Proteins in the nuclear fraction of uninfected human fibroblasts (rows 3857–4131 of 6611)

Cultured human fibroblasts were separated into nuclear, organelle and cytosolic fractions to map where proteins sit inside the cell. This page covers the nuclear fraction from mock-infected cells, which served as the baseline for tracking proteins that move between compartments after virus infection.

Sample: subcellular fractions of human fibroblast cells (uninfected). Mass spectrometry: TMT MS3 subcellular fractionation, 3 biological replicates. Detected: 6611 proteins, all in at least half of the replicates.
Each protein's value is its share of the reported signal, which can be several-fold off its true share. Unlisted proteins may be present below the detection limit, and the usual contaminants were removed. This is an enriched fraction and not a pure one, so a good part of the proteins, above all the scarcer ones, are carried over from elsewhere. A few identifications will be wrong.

* MAN1A2 Mannosyl-oligosaccharide 1,2-alpha-mannosidase IB | 52 ppm
* TRIM16 Tripartite motif-containing protein 16 | 52 ppm
* MAT2B Methionine adenosyltransferase 2 subunit beta | 52 ppm
* WDR19 WD repeat-containing protein 19 | 52 ppm
* SCO2 Protein SCO2 homolog, mitochondrial | 52 ppm
* BIN1 Myc box-dependent-interacting protein 1 | 52 ppm
* BPNT1 3'(2'),5'-bisphosphate nucleotidase 1 | 51 ppm
* PRRX2 Paired mesoderm homeobox protein 2 | 51 ppm
* AGPAT3 1-acyl-sn-glycerol-3-phosphate acyltransferase gamma | 51 ppm
* LGALS8 Galectin-8 | 51 ppm
* SMG6 Telomerase-binding protein EST1A | 51 ppm
* LGMN Legumain | 51 ppm
* GLMN Glomulin | 51 ppm
* ALDH16A1 Aldehyde dehydrogenase family 16 member A1 | 51 ppm
* MRPS16 Small ribosomal subunit protein bS16m | 51 ppm
* POU2F1 POU domain, class 2, transcription factor 1 | 51 ppm
* RAB4B Ras-related protein Rab-4B | 51 ppm
* UTP23 rRNA-processing protein UTP23 homolog | 51 ppm
* GINS3 DNA replication complex GINS protein PSF3 | 51 ppm
* DIPK2A Divergent protein kinase domain 2A | 51 ppm
* TSHZ3 Teashirt homolog 3 | 51 ppm
* SHC1 SHC-transforming protein 1 | 51 ppm
* SLC7A5 Large neutral amino acids transporter small subunit 1 | 51 ppm
* TLE3 Transducin-like enhancer protein 3 | 51 ppm
* PHF8 Histone lysine demethylase PHF8 | 51 ppm
* GLRX5 Glutaredoxin-related protein 5, mitochondrial | 51 ppm
* FGFR1 Fibroblast growth factor receptor 1 | 51 ppm
* GUF1 Translation factor GUF1, mitochondrial | 51 ppm
* GNA12 Guanine nucleotide-binding protein subunit alpha-12 | 51 ppm
* DCXR L-xylulose reductase | 51 ppm
* AAR2 Protein AAR2 homolog | 51 ppm
* PTPRM Receptor-type tyrosine-protein phosphatase mu | 51 ppm
* CHCHD1 Small ribosomal subunit protein mS37 | 51 ppm
* NAGA Alpha-N-acetylgalactosaminidase | 51 ppm
* CDC26 Anaphase-promoting complex subunit CDC26 | 51 ppm
* MPP1 55 kDa erythrocyte membrane protein | 51 ppm
* ERI3 ERI1 exoribonuclease 3 | 51 ppm
* EML3 Echinoderm microtubule-associated protein-like 3 | 51 ppm
* GLT8D2 Glycosyltransferase 8 domain-containing protein 2 | 51 ppm
* NECAP1 Adaptin ear-binding coat-associated protein 1 | 51 ppm
* SERF2 Small EDRK-rich factor 2 | 51 ppm
* ADARB1 Double-stranded RNA-specific editase 1 | 51 ppm
* IBTK Inhibitor of Bruton tyrosine kinase | 51 ppm
* DCUN1D4 DCN1-like protein 4 | 51 ppm
* CBFB Core-binding factor subunit beta | 51 ppm
* HELZ Probable helicase with zinc finger domain | 51 ppm
* NUMBL Numb-like protein | 50 ppm
* GNPNAT1 Glucosamine 6-phosphate N-acetyltransferase | 50 ppm
* RBMXL1 RNA binding motif protein, X-linked-like-1 | 50 ppm
* SUV39H1 Histone-lysine N-methyltransferase SUV39H1 | 50 ppm
* NDE1 Nuclear distribution protein nudE homolog 1 | 50 ppm
* AFG1L AFG1-like ATPase | 50 ppm
* AIDA Axin interactor, dorsalization-associated protein | 50 ppm
* TRAFD1 TRAF-type zinc finger domain-containing protein 1 | 50 ppm
* NMI N-myc-interactor | 50 ppm
* CASKIN2 Caskin-2 | 50 ppm
* GPSM1 G-protein-signaling modulator 1 | 50 ppm
* NCOA6 Nuclear receptor coactivator 6 | 50 ppm
* CEP170B Centrosomal protein of 170 kDa protein B | 50 ppm
* NDUFA6 NADH dehydrogenase [ubiquinone] 1 alpha subcomplex subunit 6 | 50 ppm
* FLYWCH2 FLYWCH family member 2 | 50 ppm
* TIMM17A Mitochondrial import inner membrane translocase subunit Tim17-A | 50 ppm
* APTX Aprataxin | 50 ppm
* ASH1L Histone-lysine N-methyltransferase ASH1L | 50 ppm
* TWSG1 Twisted gastrulation protein homolog 1 | 50 ppm
* HMBS Porphobilinogen deaminase | 50 ppm
* GORASP2 Golgi reassembly-stacking protein 2 | 50 ppm
* FNBP1 Formin-binding protein 1 | 50 ppm
* GON4L GON-4-like protein | 50 ppm
* SDHAF2 Succinate dehydrogenase assembly factor 2, mitochondrial | 50 ppm
* CFAP20 Cilia- and flagella-associated protein 20 | 50 ppm
* MCUB Calcium uniporter regulatory subunit MCUb, mitochondrial | 50 ppm
* TUBG1 Tubulin gamma-1 chain | 50 ppm
* ARHGAP31 Rho GTPase-activating protein 31 | 50 ppm
* NDUFB7 NADH dehydrogenase [ubiquinone] 1 beta subcomplex subunit 7 | 50 ppm
* SPRY4 Protein sprouty homolog 4 | 50 ppm
* TRPS1 Zinc finger transcription factor Trps1 | 50 ppm
* TPST2 Protein-tyrosine sulfotransferase 2 | 50 ppm
* TMEM120A Transmembrane protein 120A | 50 ppm
* MGST1 Microsomal glutathione S-transferase 1 | 50 ppm
* GALNT10 Polypeptide N-acetylgalactosaminyltransferase 10 | 50 ppm
* TFDP1 Transcription factor Dp-1 | 50 ppm
* CALCOCO2 Calcium-binding and coiled-coil domain-containing protein 2 | 50 ppm
* KIF5A Kinesin heavy chain isoform 5A | 50 ppm
* DEGS1 Sphingolipid delta(4)-desaturase DES1 | 50 ppm
* IGBP1 Immunoglobulin-binding protein 1 | 50 ppm
* CREB3L2 Cyclic AMP-responsive element-binding protein 3-like protein 2 | 49 ppm
* SCO1 Protein SCO1 homolog, mitochondrial | 49 ppm
* DPYD Dihydropyrimidine dehydrogenase [NADP(+)] | 49 ppm
* ORC6 Origin recognition complex subunit 6 | 49 ppm
* TTC13 Tetratricopeptide repeat protein 13 | 49 ppm
* SMG9 Nonsense-mediated mRNA decay factor SMG9 | 49 ppm
* SNX17 Sorting nexin-17 | 49 ppm
* PITPNA Phosphatidylinositol transfer protein alpha isoform | 49 ppm
* RSL24D1 Probable ribosome biogenesis protein RLP24 | 49 ppm
* EPB41L5 Band 4.1-like protein 5 | 49 ppm
* NAA16 N-alpha-acetyltransferase 16, NatA auxiliary subunit | 49 ppm
* HDAC5 Histone deacetylase 5 | 49 ppm
* UFC1 Ubiquitin-fold modifier-conjugating enzyme 1 | 49 ppm
* AKT1 RAC-alpha serine/threonine-protein kinase | 49 ppm
* TMLHE Trimethyllysine dioxygenase, mitochondrial | 49 ppm
* PIP4K2A Phosphatidylinositol 5-phosphate 4-kinase type-2 alpha | 49 ppm
* NFATC4 Nuclear factor of activated T-cells, cytoplasmic 4 | 49 ppm
* INTS2 Integrator complex subunit 2 | 49 ppm
* PTCD1 Pentatricopeptide repeat-containing protein 1, mitochondrial | 49 ppm
* MRPL20 Large ribosomal subunit protein bL20m | 49 ppm
* COMMD10 COMM domain-containing protein 10 | 49 ppm
* STX6 Syntaxin-6 | 49 ppm
* RMI1 RecQ-mediated genome instability protein 1 | 49 ppm
* ACTR10 Actin-related protein 10 | 49 ppm
* DENND10 DENN domain-containing protein 10 | 49 ppm
* COMMD4 COMM domain-containing protein 4 | 49 ppm
* DOP1B Protein DOP1B | 49 ppm
* PDCD5 Programmed cell death protein 5 | 49 ppm
* TPP1 Tripeptidyl-peptidase 1 | 49 ppm
* ELF1 ETS-related transcription factor Elf-1 | 48 ppm
* KIF7 Kinesin-like protein KIF7 | 48 ppm
* PTN Pleiotrophin | 48 ppm
* RNASEL 2-5A-dependent ribonuclease | 48 ppm
* RRAGC Ras-related GTP-binding protein C | 48 ppm
* ETV6 Transcription factor ETV6 | 48 ppm
* ARHGAP24 Rho GTPase-activating protein 24 | 48 ppm
* DDX60 Probable ATP-dependent RNA helicase DDX60 | 48 ppm
* FBLIM1 Filamin-binding LIM protein 1 | 48 ppm
* SLC39A14 Metal cation symporter ZIP14 | 48 ppm
* ALG11 GDP-Man:Man(3)GlcNAc(2)-PP-Dol alpha-1,2-mannosyltransferase | 48 ppm
* NTHL1 Endonuclease III-like protein 1 | 48 ppm
* CPNE2 Copine-2 | 48 ppm
* SLC25A10 Mitochondrial dicarboxylate carrier | 48 ppm
* PARP9 Protein mono-ADP-ribosyltransferase PARP9 | 48 ppm
* DYSF Dysferlin | 48 ppm
* RNF169 E3 ubiquitin-protein ligase RNF169 | 48 ppm
* TPBG Trophoblast glycoprotein | 48 ppm
* DHPS Deoxyhypusine synthase | 48 ppm
* RELCH RAB11-binding protein RELCH | 48 ppm
* ABI1 Abl interactor 1 | 48 ppm
* SPC25 Kinetochore protein Spc25 | 48 ppm
* CEP192 Centrosomal protein of 192 kDa | 48 ppm
* UBQLN4 Ubiquilin-4 | 48 ppm
* FCF1 rRNA-processing protein FCF1 homolog | 48 ppm
* HS2ST1 Heparan sulfate 2-O-sulfotransferase 1 | 48 ppm
* EI24 Etoposide-induced protein 2.4 homolog | 48 ppm
* MAP2K1 Dual specificity mitogen-activated protein kinase kinase 1 | 48 ppm
* AASDHPPT L-aminoadipate-semialdehyde dehydrogenase-phosphopantetheinyl transferase | 48 ppm
* VPS8 Vacuolar protein sorting-associated protein 8 homolog | 48 ppm
* INTS5 Integrator complex subunit 5 | 48 ppm
* NDRG1 Protein NDRG1 | 48 ppm
* SMG7 Nonsense-mediated mRNA decay factor SMG7 | 48 ppm
* EIF2B4 Translation initiation factor eIF2B subunit delta | 48 ppm
* LAMTOR2 Ragulator complex protein LAMTOR2 | 48 ppm
* GMEB2 Glucocorticoid modulatory element-binding protein 2 | 48 ppm
* ROBO2 Roundabout homolog 2 | 48 ppm
* PIP4K2C Phosphatidylinositol 5-phosphate 4-kinase type-2 gamma | 48 ppm
* TARS2 Threonine--tRNA ligase, mitochondrial | 48 ppm
* GUSB Beta-glucuronidase | 48 ppm
* UBP1 Upstream-binding protein 1 | 48 ppm
* C1R Complement C1r subcomponent | 48 ppm
* FIS1 Mitochondrial fission 1 protein | 48 ppm
* CHCHD4 Mitochondrial intermembrane space import and assembly protein 40 | 48 ppm
* HECTD3 E3 ubiquitin-protein ligase HECTD3 | 48 ppm
* NDUFS6 NADH dehydrogenase [ubiquinone] iron-sulfur protein 6, mitochondrial | 48 ppm
* MB21D2 Nucleotidyltransferase MB21D2 | 47 ppm
* CEP135 Centrosomal protein of 135 kDa | 47 ppm
* GATC Glutamyl-tRNA(Gln) amidotransferase subunit C, mitochondrial | 47 ppm
* NFRKB Nuclear factor related to kappa-B-binding protein | 47 ppm
* IST1 IST1 homolog | 47 ppm
* RNF25 E3 ubiquitin-protein ligase RNF25 | 47 ppm
* NDST1 Bifunctional heparan sulfate N-deacetylase/N-sulfotransferase 1 | 47 ppm
* OSBPL9 Oxysterol-binding protein-related protein 9 | 47 ppm
* GEMIN4 Gem-associated protein 4 | 47 ppm
* NDUFS4 NADH dehydrogenase [ubiquinone] iron-sulfur protein 4, mitochondrial | 47 ppm
* ATP6AP1 V-type proton ATPase subunit S1 | 47 ppm
* TRAPPC5 Trafficking protein particle complex subunit 5 | 47 ppm
* YJU2 Splicing factor YJU2 | 47 ppm
* ATE1 Arginyl-tRNA--protein transferase 1 | 47 ppm
* RER1 Protein RER1 | 47 ppm
* SAAL1 Protein SAAL1 | 47 ppm
* MVD Diphosphomevalonate decarboxylase | 47 ppm
* TSEN34 tRNA-splicing endonuclease subunit Sen34 | 47 ppm
* ISCU Iron-sulfur cluster assembly enzyme ISCU | 47 ppm
* VPS37A Vacuolar protein sorting-associated protein 37A | 47 ppm
* PIMREG Protein PIMREG | 47 ppm
* EXOC6 Exocyst complex component 6 | 47 ppm
* SYTL4 Synaptotagmin-like protein 4 | 47 ppm
* TBX2 T-box transcription factor TBX2 | 47 ppm
* MVB12A Multivesicular body subunit 12A | 47 ppm
* FZD6 Frizzled-6 | 47 ppm
* MYG1 MYG1 exonuclease | 47 ppm
* EPM2AIP1 EPM2A-interacting protein 1 | 47 ppm
* MEN1 Menin | 47 ppm
* ATXN1 Ataxin-1 | 47 ppm
* POLR2D DNA-directed RNA polymerase II subunit RPB4 | 47 ppm
* RAMAC RNA guanine-N7 methyltransferase activating subunit | 47 ppm
* CCBE1 Collagen and calcium-binding EGF domain-containing protein 1 | 47 ppm
* CCDC59 Thyroid transcription factor 1-associated protein 26 | 47 ppm
* AKAP1 A-kinase anchor protein 1, mitochondrial | 47 ppm
* MYO9A Unconventional myosin-IXa | 47 ppm
* FUT11 GDP-fucose protein O-fucosyltransferase 4 | 47 ppm
* PANX1 Pannexin-1 | 47 ppm
* AFG2B ATPase family gene 2 protein homolog B | 47 ppm
* CAPG Macrophage-capping protein | 47 ppm
* SEMA3A Semaphorin-3A | 47 ppm
* SPCS1 Signal peptidase complex subunit 1 | 46 ppm
* ABRAXAS2 BRISC complex subunit Abraxas 2 | 46 ppm
* RAB27A Ras-related protein Rab-27A | 46 ppm
* TSPYL5 Testis-specific Y-encoded-like protein 5 | 46 ppm
* GTF2H2C General transcription factor IIH subunit 2-like protein | 46 ppm
* TULP3 Tubby-related protein 3 | 46 ppm
* CENPH Centromere protein H | 46 ppm
* TMA7 Translation machinery-associated protein 7 | 46 ppm
* DIPK1A Divergent protein kinase domain 1A | 46 ppm
* CRIPT Cysteine-rich PDZ-binding protein | 46 ppm
* MSRB3 Methionine-R-sulfoxide reductase B3 | 46 ppm
* ATP9A Probable phospholipid-transporting ATPase IIA | 46 ppm
* WDR4 tRNA (guanine-N(7)-)-methyltransferase non-catalytic subunit WDR4 | 46 ppm
* THAP12 52 kDa repressor of the inhibitor of the protein kinase | 46 ppm
* LRCH1 Leucine-rich repeat and calponin homology domain-containing protein 1 | 46 ppm
* ELP2 Elongator complex protein 2 | 46 ppm
* MAGED1 Melanoma-associated antigen D1 | 46 ppm
* P4HTM Transmembrane prolyl 4-hydroxylase | 46 ppm
* DHRS1 Dehydrogenase/reductase SDR family member 1 | 46 ppm
* OBSL1 Obscurin-like protein 1 | 46 ppm
* RAB9A Ras-related protein Rab-9A | 46 ppm
* GAS2L3 GAS2-like protein 3 | 46 ppm
* NUDCD3 NudC domain-containing protein 3 | 46 ppm
* HTT Huntingtin | 46 ppm
* GRK6 G protein-coupled receptor kinase 6 | 46 ppm
* UROD Uroporphyrinogen decarboxylase | 46 ppm
* AP3S1 AP-3 complex subunit sigma-1 | 46 ppm
* SPAST Spastin | 46 ppm
* CEP41 Centrosomal protein of 41 kDa | 46 ppm
* TCF4 Transcription factor 4 | 46 ppm
* GTPBP6 Putative GTP-binding protein 6 | 46 ppm
* QDPR Dihydropteridine reductase | 46 ppm
* NAXD ATP-dependent (S)-NAD(P)H-hydrate dehydratase | 46 ppm
* ARK2N Protein ARK2N | 46 ppm
* EYA3 Protein phosphatase EYA3 | 46 ppm
* TBC1D24 TBC1 domain family member 24 | 46 ppm
* SDC2 Syndecan-2 | 46 ppm
* ACP2 Lysosomal acid phosphatase | 46 ppm
* SYPL1 Synaptophysin-like protein 1 | 46 ppm
* TRIP13 Pachytene checkpoint protein 2 homolog | 46 ppm
* ZNF516 Zinc finger protein 516 | 46 ppm
* BABAM2 BRISC and BRCA1-A complex member 2 | 46 ppm
* SLC35B2 Adenosine 3'-phospho 5'-phosphosulfate transporter 1 | 46 ppm
* TTC1 Tetratricopeptide repeat protein 1 | 46 ppm
* MRM3 rRNA methyltransferase 3, mitochondrial | 46 ppm
* PCCB Propionyl-CoA carboxylase beta chain, mitochondrial | 46 ppm
* EXOSC4 Exosome complex component RRP41 | 46 ppm
* SGTA Small glutamine-rich tetratricopeptide repeat-containing protein alpha | 46 ppm
* MRPS12 Small ribosomal subunit protein uS12m | 45 ppm
* NEDD4 E3 ubiquitin-protein ligase NEDD4 | 45 ppm
* ANKRD28 Serine/threonine-protein phosphatase 6 regulatory ankyrin repeat subunit A | 45 ppm
* HOXC11 Homeobox protein Hox-C11 | 45 ppm
* PARP12 Protein mono-ADP-ribosyltransferase PARP12 | 45 ppm
* TIMM10B Mitochondrial import inner membrane translocase subunit Tim10 B | 45 ppm
* M6PR Cation-dependent mannose-6-phosphate receptor | 45 ppm
* LPCAT1 Lysophosphatidylcholine acyltransferase 1 | 45 ppm
* MGARP Protein MGARP | 45 ppm
* PLA2G15 Lysosomal phospholipase A and acyltransferase | 45 ppm
* CENPK Centromere protein K | 45 ppm
* NUP43 Nucleoporin Nup43 | 45 ppm
* VPS37B Vacuolar protein sorting-associated protein 37B | 45 ppm
* PPM1F Protein phosphatase 1F | 45 ppm
* PRKAR1B cAMP-dependent protein kinase type I-beta regulatory subunit | 45 ppm
* PFDN6 Prefoldin subunit 6 | 45 ppm
* SGCD Delta-sarcoglycan | 45 ppm
* TSPO Translocator protein | 45 ppm
* ZNF579 Zinc finger protein 579 | 45 ppm
* POMGNT1 Protein O-linked-mannose beta-1,2-N-acetylglucosaminyltransferase 1 | 45 ppm
* VTI1A Vesicle transport through interaction with t-SNAREs homolog 1A | 45 ppm
* PLAUR Urokinase plasminogen activator surface receptor | 45 ppm
* RP2 Protein XRP2 | 45 ppm
* ANKZF1 tRNA endonuclease ANKZF1 | 45 ppm
* CEP89 Centrosomal protein of 89 kDa | 45 ppm